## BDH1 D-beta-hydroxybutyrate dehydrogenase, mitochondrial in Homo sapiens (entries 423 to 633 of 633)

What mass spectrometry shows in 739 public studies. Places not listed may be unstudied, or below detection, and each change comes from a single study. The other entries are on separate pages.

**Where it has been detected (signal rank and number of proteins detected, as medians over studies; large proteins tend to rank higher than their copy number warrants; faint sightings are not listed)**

  HaCaT cells (Homo sapiens with Human alphaherpesvirus 1)  rank 4300 of 6600 (1 study)
  cultured adipocytes  rank 4100 of 6000 (1 study)
  double-positive cells  rank 4000 of 5800 (1 study)
  trophectoderm-like cells  rank 5000 of 8600 (1 study)
  HMC3 cells  rank 4900 of 8100 (2 studies, 4600 to 5200)
  LPS141 cells  rank 4900 of 8200 (1 study)
  iPSC-derived cardiac cells  rank 4700 of 6800 (1 study)
  NCI-H1568 cells  rank 4800 of 7200 (1 study)
  cholangiocytes  rank 4900 of 7500 (1 study)
  embryoid bodies  rank 4900 of 7200 (1 study)
  K562 cells  rank 5200 of 7900 (2 studies, 5100 to 5200)
  osteosarcoma cells  rank 4900 of 7100 (1 study)
  H441 cells  rank 5200 of 7700 (2 studies, 4900 to 5500)
  SK-MEL-147 cells  rank 5300 of 8000 (1 study)
  A549 cells  rank 5300 of 7900 (2 studies, 4300 to 6300)
  A549 cells (Homo sapiens with Influenza A virus)  rank 5600 of 8600 (1 study)
  HEK293T cells  rank 5800 of 8500 (5 studies, 3500 to 6800)

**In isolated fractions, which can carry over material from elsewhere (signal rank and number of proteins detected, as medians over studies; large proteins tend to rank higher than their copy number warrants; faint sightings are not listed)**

  liver, low-speed pellet  rank 86 of 3600 (1 study)
  liver, microsomes  rank 140 of 3800 (1 study)
  kidney tubulointerstitium, cellular fraction  rank 170 of 2000 (1 study)
  myeloma plasma cells, cell surface  rank 210 of 2000 (1 study)
  N/TERT keratinocytes, cell surface  rank 270 of 2800 (1 study)
  angular gyrus, Sarkosyl-soluble fraction  rank 340 of 4000 (1 study)
  glomerulus, cellular fraction  rank 280 of 2300 (1 study)
  liver, RIPA-soluble fraction  rank 280 of 2200 (1 study)
  HCT116 cells, mitochondria  rank 340 of 2700 (1 study)
  BEL-1 cells, cell surface  rank 320 of 2300 (1 study)
  retinal pigment epithelium, mitochondria-enriched fraction  rank 470 of 4100 (1 study)
  liver, RIPA-insoluble fraction  rank 320 of 1600 (1 study)
  substantia nigra, synaptosomes  rank 280 of 1100 (1 study)
  cerebral cortex, synaptoneurosomes  rank 670 of 5400 (1 study)
  BV-173 cells, cell surface  rank 460 of 2500 (1 study)
  EBV B lymphoblastoid cells, cell surface  rank 570 of 2700 (1 study)
  MM.1S cells, cell surface  rank 670 of 2900 (1 study)
  KOPN-8 cells, cell surface  rank 580 of 2100 (1 study)
  AMO-1 cells, cell surface  rank 790 of 3400 (1 study)
  RPMI 8226 cells, cell surface  rank 790 of 3400 (1 study)
  TOM-1 cells, cell surface  rank 650 of 2300 (1 study)
  RS4;11 cells, cell surface  rank 720 of 2600 (1 study)
  angular gyrus, sarkosyl-insoluble fraction  rank 1200 of 7500 (1 study)
  P493-6 cells, membranes  rank 790 of 2700 (1 study)
  SH-SY5Y cells, mitochondria  rank 870 of 3000 (1 study)
  retina, RIPA buffer extract  rank 1200 of 4600 (1 study)
  IMR-5 cells, plasma membrane  rank 1200 of 4500 (1 study)
  brain white matter, myelin  rank 1300 of 4600 (1 study)
  SK-N-BE(2)-C cells, plasma membrane  rank 1300 of 4900 (1 study)
  MDA-MB-231 cells, membranes  rank 1300 of 4300 (1 study)
  metastatic melanoma tissue, extracellular vesicles  rank 1500 of 6000 (1 study)

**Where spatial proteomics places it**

  mitochondrion  U2OS cells, NCI-H1568 cells, NCI-H1975 cells, NCI-H2009 cells, NCI-H727 cells, liver, HEK293 cells, THP-1 cells, iNeurons, iPSC-CMs, CFBE41o- cells
  mitochondrial membrane  HCC827 cells, MCF7 cells, NCI-H322 cells, U251 cells

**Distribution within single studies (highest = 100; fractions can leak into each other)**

  large intestine cancer cell lines 100, stomach cancer cell lines 89, prostate cancer cell lines 87, bone cancer cell lines 82, down to kidney cancer cell lines 22
  LCC2 cells 100, HCC1937 cells 99, MCF7 cells 62, HCC70 cells 47, down to SK-BR-3 cells 26
  T47D cells 100, HCC1419 cells 69, MCF7 cells 61, MDA-MB-157 cells 48, down to HCC1143 cells 24
  MDA-MB-453 cells 100, HCC2157 cells 60, SUM185PE cells 36, HCC1937 cells 35, down to BT-549 cells 24
  hepatocytes 100, Kupffer cells 7, hepatic stellate cells 1
  BEL-1 cells cell surface 100, BV-173 cells cell surface 71, EBV B lymphoblastoid cells cell surface 53, TOM-1 cells cell surface 46, down to REH cells cell surface 23
  HL-60 cells 100, ME-1 cells 74, OCI-AML2 cells 60, EOL-1 cells 59, down to SET-2 cells 7
  SK-MEL-3 cells 100, G-361 cells 61, SH-4 cells 39, SK-MEL-1 cells 29, down to A375 cells 20
  Kasumi-10 cells 100, TALL-104 cells 83, LC4-1 cells 66, MHH-CALL-4 cells 58, down to MOLT-13 cells 18
  KYSE-270 cells 100, SU.86.86 cells 79, COR-L24 cells 30, TT cells 18
  induced pluripotent stem cells 100, iPSC-derived endothelial cells 16
  CAL-33 cells 100, Jurkat cells 81, SK-N-AS cells 34, HEK293T cells 25
  HuH-1 cells 100, HepG2 cells 83, Hep3B cells 13, Huh7 cells 3
  MCF7 cells 100, SK-MEL-2 cells 53, BLM cells 36, A431 cells 27, down to SK-MEL-147 cells 8
  AsPC-1 cells 100, HPAC cells 3, MIA PaCa-2 cells 2, SW1990 cells 1, down to PANC-1 cells 1
  LNCaP cells 100, RKO cells 66, MCF7 cells 45, HepG2 cells 37, down to U2OS cells 2
  HuH-1 cells 100, HepG2 cells 82, PH5CH-LTm cells 24, Hep3B cells 13, down to Huh7 cells 3
  GIN31 cells 100, astrocytes 84, GIN8 cells 47, GIN28 cells 38
  OVSAHO cells 100, KURAMOCHI cells 78, CaOV3 cells 21, ES-2 cells 16, down to IGROV1 cells 4
  NOMO-1 cells 100, K562 cells 32, MOLM-16 cells 31
  MCF10A cells 100, MDA-MB-231 cells 41, BT-549 cells 1
  fractions of MDA-MB-231 cells: motile vesicles 100, blebbisomes 86, large extracellular vesicles 10, small extracellular vesicles 1

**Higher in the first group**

  22Rv1 prostate cancer cells vs benign RWPE-1 cells, both in MEM [human 22Rv1 prostate cancer cells vs human RWPE-1 benign prostate epithelial cells]: 3.2-fold (n=3)
  A922500 (DGAT1 inhibitor, 72 h) vs untreated [human A375 melanoma cells]: 1.8-fold (n=3)
  gemcitabine (20 nM, 24 h) vs untreated [human A375 melanoma cells]: 1.7-fold (n=3)
  HIV-1 and SARS-CoV-2 co-infection vs mock [primary human brain astrocytes cultured from healthy cortical tissue]: 1.6-fold (n=3)
  differentiated cells vs stem cells [differentiated epithelial cells of human colon organoids grown in vitro vs stem cells of human colon organoids grown in vitro]: 1.6-fold (n=3)
  conversion into adipocyte-like cells vs non-converted fibroblasts [normal human dermal fibroblasts cultured in vitro]: quantified only in Adipocyte-like (n=6)
  rosiglitazone vs solvent control [adipocytes differentiated in culture from stromal vascular fraction cells of human subcutaneous adipose tissue]: 5.8-fold (n=7)
  embryoid body differentiation vs undifferentiated stem cells [embryoid bodies differentiated from human HS980 embryonic stem cells vs human HS980 embryonic stem cells]: 1.4-fold (n=3)
  STIL vs FOXJ1-negative epithelium [laser-microdissected epithelial cells from human fallopian tube lesions and high-grade serous carcinoma]: 1.8-fold (n=8)
  gefitinib-resistant HCC827/GR vs parental HCC827 [human HCC827 lung adenocarcinoma cells]: 1.7-fold (n=3)
  HCMV infection (72 h) vs mock, in wild-type cells [human HFF-1 foreskin fibroblasts]: 1.8-fold (n=4)
  Torin2 (24 h) vs DMSO [human HMC3 microglial cells]: 1.6-fold (n=3)
  DMAG-17 (3 days) vs untreated [proliferative early-passage human IMR90 lung fibroblasts]: 2-fold (n=3)
  serum starvation (0.01% FBS, 1 day) vs complete medium [proliferative early-passage human IMR90 lung fibroblasts]: 1.6-fold (n=3)
  replicative senescent vs proliferative cells [human IMR90 lung fibroblasts]: 2.1-fold (n=4)
  induced hepatocytes vs iPSCs, both control [induced hepatocytes differentiated from human iPSCs in culture vs human induced pluripotent stem cells]: 4.2-fold (n=5)
  day 7 of neuronal induction vs undifferentiated iPSCs [human iPSC-derived cells carrying doxycycline-inducible NGN2, cultured feeder-free]: 1.5-fold (n=3)
  day 14 of neuronal induction vs undifferentiated iPSCs [human iPSC-derived cells carrying doxycycline-inducible NGN2, cultured feeder-free]: 1.8-fold (n=3)
  iPSC 201B7 vs parental dermal fibroblasts [human induced pluripotent stem cells 201B7 vs human dermal fibroblasts HDF1388 in culture]: 5.5-fold (n=3)
  day 60 vs day 5 of maturation, wild type [human iPSC-derived cardiomyocytes]: 3.8-fold (n=3)
  day 60 vs day 5 of maturation, cTnC D65A mutant [human iPSC-derived cardiomyocytes]: 4.9-fold (n=3)
  day 17 of differentiation vs day 0 [human induced pluripotent stem cells differentiated into keratinocytes in culture]: 2-fold (n=5)
  day 7 of neuronal differentiation vs undifferentiated iPSCs [human KOLF2.1J iPSCs differentiated into neurons in culture]: 1.6-fold (n=5)
  day 14 of neuronal differentiation vs undifferentiated iPSCs [human KOLF2.1J iPSCs differentiated into neurons in culture]: 1.9-fold (n=5)
  day 21 of neuronal differentiation vs undifferentiated iPSCs [human KOLF2.1J iPSCs differentiated into neurons in culture]: 1.7-fold (n=5)
  day 5 vs day 0 of doxycycline-induced NGN3 differentiation [human NGN3-inducible iPSC-derived neurons (NGN3m line) differentiated in culture]: 2.5-fold (n=3)
  day 5 vs day 3 of doxycycline-induced NGN3 differentiation [human NGN3-inducible iPSC-derived neurons (NGN3m line) differentiated in culture]: 2.1-fold (n=3)
  day 13 of differentiation vs day 0 iPSCs [human Ff-I01 iPSCs differentiated into hepatocyte-like cells in 2D culture]: 4-fold (n=3)
  day 17 of differentiation vs day 0 iPSCs [human Ff-I01 iPSCs differentiated into hepatocyte-like cells in 2D culture]: 26-fold (n=2)
  day 21 of differentiation vs day 0 iPSCs [human Ff-I01 iPSCs differentiated into hepatocyte-like cells in 2D culture]: 26-fold (n=3)
  basal-out suspension culture vs Matrigel culture, both in differentiation medium for 6 days [human jejunal enteroids derived from adult stem cells]: 2.2-fold (n=4)
  apical-out suspension culture vs Matrigel culture, both in differentiation medium for 6 days [human jejunal enteroids derived from adult stem cells]: 2.6-fold (n=4)
  erdafitinib-resistant vs parental [human JMSU1 bladder cancer cells]: 2-fold (n=3)
  chromophobe renal cell carcinoma tumour vs adjacent healthy kidney tissue [adjacent non-tumour kidney tissue from patients with chromophobe renal cell carcinoma]: 2.1-fold (n=10)
  hepatocellular carcinoma vs intrahepatic cholangiocarcinoma on normal liver [fresh-frozen tumour tissue from patients with liver or bile duct cancers]: 6.3-fold (n=6)
  compound T (48 h) vs DMSO [human LNCaP cells]: 1.5-fold (n=3)
  miR-200c knockout vs wild type, both treated with 5 µM doxorubicin for 6 h [human MCF7 breast cancer cells]: 1.5-fold (n=3)
  tamoxifen-resistant (TAMR) vs parental, both serum-starved and unstimulated [human MCF7 breast cancer cells]: 1.7-fold (n=3)
  tamoxifen-resistant (TAMR) cells with 4-hydroxytamoxifen vs parental cells in normal medium [human MCF7 breast cancer cells]: 1.9-fold (n=3)
  long-term estrogen deprivation vs parental regular medium [human MCF7 breast cancer cells]: 1.5-fold (n=3)
  palbociclib (7 days) vs DMSO, in serum-containing medium [human MDA-MB-231 breast cancer cells]: 1.8-fold (n=2)
  palbociclib (7 days) vs DMSO, serum-free medium for the last 24 h [human MDA-MB-231 breast cancer cells]: 2.1-fold (n=3)
  E14 (1 µM, 18 h) vs DMSO [human MM.1S multiple myeloma cells]: 1.7-fold (n=4)
  ALKAL2 with lorlatinib vs ALKAL2 alone, 24 h [human NB1 neuroblastoma cells]: 1.4-fold (n=2)
  day 59 duct-like organoids vs day 13 pancreatic progenitors [pancreatic cells differentiated in vitro from human embryonic stem cell line HUES8]: 2.1-fold (n=3)
  500 nM brequinar (7 days) vs DMSO [human PaTu-8902 pancreatic cancer cells]: 1.6-fold (n=3)
  5 uM brequinar (24 h) vs DMSO [human PaTu-8988T pancreatic cancer cells]: 1.6-fold (n=3)
  long-term zinc treatment vs untreated [human PC-3 prostate cancer cells]: 6.6-fold (n=3)
  ZNF217 knockout vs wild type [human RC-K8 lymphoma cell clones]: 1.9-fold (n=4)
  day 18 vs day 0 of neuronal induction, 2D culture [human ReNcell neural stem cells differentiated into neurons]: 1.7-fold (n=2)
  day 3 vs day 0 of neuronal induction, 3D culture [human ReNcell neural stem cells differentiated into neurons]: 1.5-fold (n=2)
  day 8 vs day 0 of neuronal induction, 3D culture [human ReNcell neural stem cells differentiated into neurons]: 1.6-fold (n=2)
  day 18 vs day 0 of neuronal induction, 3D culture [human ReNcell neural stem cells differentiated into neurons]: 2-fold (n=2)
  retinoic acid in 10% FBS for 6 days vs undifferentiated [human SH-SY5Y neuroblastoma cells]: 1.8-fold (n=3)
  retinoic acid then retinoic acid plus TPA in 10% FBS for 6 days vs undifferentiated [human SH-SY5Y neuroblastoma cells]: 1.6-fold (n=3)
  retinoic acid in 3% FBS for 6 days vs undifferentiated [human SH-SY5Y neuroblastoma cells]: 1.7-fold (n=3)
  retinoic acid then retinoic acid plus TPA in 3% FBS for 6 days vs undifferentiated [human SH-SY5Y neuroblastoma cells]: 1.6-fold (n=3)
  long-term endurance training vs untrained, in men [vastus lateralis skeletal muscle of adult men]: 1.3-fold (n=9)
  long-term endurance training vs untrained, in women [vastus lateralis skeletal muscle of adult women]: 1.7-fold (n=8)
  8 weeks of endurance training (resting biopsy) vs baseline resting [vastus lateralis muscle biopsies of sedentary adults with overweight or obesity]: 1.6-fold (n=25)
  FB23-2 (8 µM, 24 h) vs DMSO [patient-derived SU-DIPGXIII diffuse midline glioma cells]: 1.9-fold (n=3)
  MVA infection (12 h) vs mock-infected (12 h) [PMA-differentiated human THP-1 macrophages]: 1.5-fold (n=2)
  MVA infection with cytosine arabinoside (12 h) vs mock-infected (12 h) [PMA-differentiated human THP-1 macrophages]: 1.5-fold (n=2)

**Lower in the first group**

  long-term zinc treatment vs untreated [human 22Rv1 prostate cancer cells]: 3.8-fold (n=3)
  dBET6-resistant vs parental [human A1847 ovarian cancer cells]: 3.8-fold (n=4)
  thalidomide-degrader-resistant vs parental [human A1847 ovarian cancer cells]: 1.6-fold (n=4)
  doxycycline-induced EWSR1-FLI1 knockdown vs untreated [human A673 Ewing sarcoma cells with doxycycline-inducible EWSR1-FLI1 shRNA]: 1.9-fold (n=3)
  term vs second trimester gestation [extracellular vesicles isolated from human amniotic fluid]: quantified only in Second trimester (n=6)
  LPS (24 h) vs untreated [differentiated polarized monolayers of human ARPE-19 cells]: 1.4-fold (n=3)
  ulcerative colitis affected area vs control [ascending colon biopsies from pediatric patients]: 3.8-fold (n=30)
  BT-549 triple-negative breast cancer cells vs non-tumorigenic MCF-10A cells [human BT-549 breast cancer cells vs human MCF-10A breast epithelial cells]: 97-fold (n=9)
  3D culture vs 2D culture [human C3A hepatocellular carcinoma cells]: 2-fold (n=3)
  hESC-macrophage engraftment vs no macrophages, day 3 [engineered cardiac microtissues from human embryonic stem cell-derived cardiomyocytes and fibroblasts]: 1.6-fold (n=7)
  colon tumour vs non-tumour mucosa [extracellular vesicles isolated from the interstitium of human colon tissue]: 3.4-fold (n=10)
  colorectal cancer tumor vs adjacent normal tissue [colon tissue from colorectal cancer patients]: 1.6-fold (n=45)
  colorectal cancer vs adenoma [colorectal carcinoma tissue vs colorectal adenoma tissue]: 2.1-fold (n=30)
  neoplastic parenchyma vs histologically healthy acinar parenchyma [microdissected parenchymal regions of pancreas from pancreatic ductal adenocarcinoma patients]: 2.2-fold (n=9)
  auxin-induced UPF1 depletion (24 h) vs DMSO [human HCT116 cells with auxin-inducible degron-tagged UPF1]: 1.6-fold (n=4)
  Barth syndrome vs non-failing donors [left ventricular heart tissue of humans]: 1.7-fold (n=13)
  low-dose deoxynivalenol vs DMSO vehicle [differentiated human HepaRG hepatocyte-like cells]: 1.7-fold (n=4)
  middle-dose deoxynivalenol vs DMSO vehicle [differentiated human HepaRG hepatocyte-like cells]: 1.8-fold (n=4)
  high-dose deoxynivalenol vs DMSO vehicle [differentiated human HepaRG hepatocyte-like cells]: quantified only in DMSO control (n=4)
  HNF4A DNA-binding domain deletion vs wild type, at day 9 [hepatic progenitor cells (day 9 of differentiation) derived from human embryonic stem cells]: quantified only in Day 9 WT (n=4)
  HNF4A DNA-binding domain deletion vs wild type, at day 16 [immature hepatocytes (day 16 of differentiation) derived from human embryonic stem cells]: quantified only in Day 16 WT (n=4)
  day 4 vs day 0 of neuronal differentiation [H9 human embryonic stem cells differentiating into induced neurons by NGN2 induction]: 1.6-fold (n=2)
  day 6 vs day 0 of neuronal differentiation [H9 human embryonic stem cells differentiating into induced neurons by NGN2 induction]: 1.5-fold (n=2)
  day 10 vs day 0 of neuronal differentiation [H9 human embryonic stem cells differentiating into induced neurons by NGN2 induction]: 1.3-fold (n=2)
  Crohn's disease vs healthy control [intestinal biopsies (ileum or colon) from newly diagnosed, treatment-naive patients and healthy controls]: 5.4-fold (n=67)
  iPSC-derived endothelial cells (day 21) vs undifferentiated iPSCs [human iPSC-derived endothelial cells vs human induced pluripotent stem cells]: 4.2-fold (n=3)
  passage 0 vs day 17 of differentiation [human induced pluripotent stem cells differentiated into keratinocytes in culture]: 2.8-fold (n=5)
  day 4 of differentiation vs day 0 iPSCs [human Ff-I01 iPSCs differentiated into hepatocyte-like cells in 2D culture]: 1.7-fold (n=2)
  day 9 of differentiation vs day 0 iPSCs [human Ff-I01 iPSCs differentiated into hepatocyte-like cells in 2D culture]: 1.4-fold (n=3)
  chronic BRAF-inhibitor resistant vs parental, both DMSO-treated [human K029A melanoma cells]: 3-fold (n=3)
  hepatocellular carcinoma tumor vs adjacent non-tumor tissue [liver tissue from patients with hepatocellular carcinoma]: 3.1-fold (n=124)
  hepatocellular carcinoma tumor vs matched adjacent non-tumor tissue [liver tissue of hepatocellular carcinoma patients]: 2.4-fold (n=8)
  lymphocyte-rich hepatocellular carcinoma vs adjacent normal tissue [formalin-fixed paraffin-embedded liver tissue from patients with hepatocellular carcinoma]: 1.8-fold (n=13)
  hepatocellular carcinoma tumor vs adjacent non-tumorous liver [immune cell-depleted cell pellets (tumor, hepatocyte and stromal cells) from liver tissue of patients with hepatocellular carcinoma]: 1.9-fold (n=29)
  severe alcohol-related hepatitis vs healthy liver [RIPA-soluble protein fraction of human liver tissue]: 3.5-fold (n=11)
  severe alcohol-related hepatitis vs healthy liver [RIPA-insoluble protein fraction of human liver tissue]: 3.3-fold (n=11)
  severe alcohol-related hepatitis vs alcohol-related cirrhosis [RIPA-insoluble protein fraction of human liver tissue]: 2.8-fold (n=11)
  transformed M1B26 cells vs MCF10A cells [FACS-sorted green-labelled human M1B26 cells (transformed MCF10A derivative) vs FACS-sorted red-labelled human MCF10A breast epithelial cells]: 1.6-fold (n=5)
  FGF2 (24 h) vs control [human MCF-7 breast cancer cells]: 1.7-fold (n=3)
  TR-57 (150 nM, 48 h) vs DMSO vehicle [human MDA-MB-231 triple-negative breast cancer cells]: 1.8-fold (n=11)
  MDA-MB-231 triple-negative breast cancer cells vs non-tumorigenic MCF-10A cells [human MDA-MB-231 breast cancer cells vs human MCF-10A breast epithelial cells]: 2.4-fold (n=9)
  pancreatic ductal adenocarcinoma vs normal [formalin-fixed paraffin-embedded pancreas tissue from people]: 1.5-fold (n=9)
  PC3 prostate cancer cells vs benign RWPE-1 cells, both in MEM [human PC3 prostate cancer cells vs human RWPE-1 benign prostate epithelial cells]: 6.4-fold (n=3)
  castration-resistant LNCaP-AI vs hormone-naive LNCaP tumours [orthotopic tumours from human LNCaP prostate cancer cells grown in the prostate of male nude mice]: 3-fold (n=3)
  48 h after enzymatic dissociation vs undissociated monolayer [human induced pluripotent stem cell-derived retinal pigment epithelium monolayers]: 1.4-fold (n=3)
  8 days vs 0 min of differentiation [human pluripotent stem cells differentiating into cerebral organoids]: 1.3-fold (n=4)
  MZ1-resistant vs parental [human SUM159 breast cancer cells]: 2.1-fold (n=4)

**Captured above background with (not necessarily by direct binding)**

  3xFLAG-AMBRA1 pull-down vs 3xFLAG alone [anti-FLAG pull-downs from human BT-12 atypical teratoid rhabdoid tumor cells]: 2.7-fold (n=5)
  3xFLAG-AMBRA1 pull-down vs 3xFLAG alone, both with pevonedistat [anti-FLAG pull-downs from human BT-12 atypical teratoid rhabdoid tumor cells]: 2.2-fold (n=5)
  StcE E447D pull-down vs unenriched lysate [StcE E447D mucin pull-downs from human Capan-2 pancreatic cancer cell lysate vs human Capan-2 pancreatic cancer cell lysate]: 14-fold (n=3)
  modified AMANZI A RNA pull-down vs sense control RNA pull-down [RNA pull-downs from nuclear extract of human cultured cells]: 2.1-fold (n=3)
  AMANZI G RNA pull-down vs sense control RNA pull-down [RNA pull-downs from nuclear extract of human cultured cells]: 3.4-fold (n=3)
  anti-AAK1 IP from wild-type vs AAK1 knockout cells [anti-AAK1 immunoprecipitates from human hTERT RPE1 cells]: 9.6-fold (n=4)
  wild-type envelope pull-down vs control pull-down [anti-FLAG pull-downs from human Huh7 cells expressing FLAG-tagged dengue virus envelope protein]: quantified only in Huh7 WT E (n=3)
  E273T envelope pull-down vs control pull-down [anti-FLAG pull-downs from human Huh7 cells expressing FLAG-tagged dengue virus envelope protein]: quantified only in Huh7 E273T (n=3)
  673A-MA probe pull-down vs DMSO no-probe control [streptavidin pull-downs from human cells with doxycycline-induced NRAS Q61R expression after 14 days of senescence induction]: 6.5-fold (n=4)
  SLAP-Flag pull-down vs control pull-down [anti-Flag pull-downs from human SW620 colorectal cancer cells]: 4.1-fold (n=3)
  TurboID-MAFG proximity labeling vs TurboID-NLS control [streptavidin pull-downs of biotinylated proteins from human WM164 melanoma cells expressing TurboID]: 3.1-fold (n=3)

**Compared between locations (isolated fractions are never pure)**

  density fraction 4 (endo-lysosomal-enriched EVs) vs fraction 1 (plasma membrane-enriched EVs) [extracellular vesicles isolated by density gradient from postmortem brain tissue of individuals with Alzheimer's disease]: 1.7-fold higher (n=8)
  density fraction 7 (mitochondria-enriched EVs) vs fraction 4 (endo-lysosomal-enriched EVs) [extracellular vesicles isolated by density gradient from postmortem brain tissue of individuals with Alzheimer's disease]: 3.2-fold higher (n=8)
  density fraction 8 vs fraction 1 [extracellular vesicles isolated by density gradient from postmortem brain tissue of individuals with Alzheimer's disease]: 10-fold higher (n=5)
  membrane/organelle fraction vs cytosol, resting cells [Homo sapiens CD4+ T cells]: 4.6-fold higher (n=3)
  isolated cerebral vessels vs bulk cortical tissue [cortical brain tissue of healthy adult humans]: 5.2-fold lower (n=4)
  cultured fibroblasts vs cultured keratinocytes [Homo sapiens]: quantified only in keratinocytes (n=5)
  HCT116 vs HCT15 cells, both with BSA vehicle [Homo sapiens]: 2.8-fold lower (n=6)
  hepatic stellate cells vs hepatocytes [Homo sapiens]: 680-fold lower (n=3)
  HUVECs vs iPSCs [Homo sapiens]: quantified only in iPSC (n=3)
  KURAMOCHI vs NIHOVCAR3 cells [Homo sapiens]: 5.1-fold higher (n=6)
  KURAMOCHI vs CAOV3 cells [Homo sapiens]: 3.7-fold higher (n=6)
  MCF-7 vs HEK293 cells [Homo sapiens]: 17-fold higher (n=3)
  MoVes vs small EVs [extracellular vesicles from human MDA-MB-231 breast cancer cells]: 66-fold higher (n=3)
  type II vs type I fibers, before training [Homo sapiens skeletal muscle]: 2.1-fold lower (n=12)
  type II vs type I fibers, before training [Homo sapiens skeletal muscle]: 1.8-fold lower (n=12)
  type 2 vs type 1 fibres, before training [Homo sapiens]: 1.7-fold lower (n=5)
  white matter vs cortex in control brain [laser-microdissected formalin-fixed post-mortem human brain tissue]: 2.5-fold lower (n=3)

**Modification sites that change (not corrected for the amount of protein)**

  K280 acetylation (Q02338): HDAC3 knockout with catalytically inactive HDAC3 vs wild type [human HAP1 cells]: 2.3-fold lower (n=3)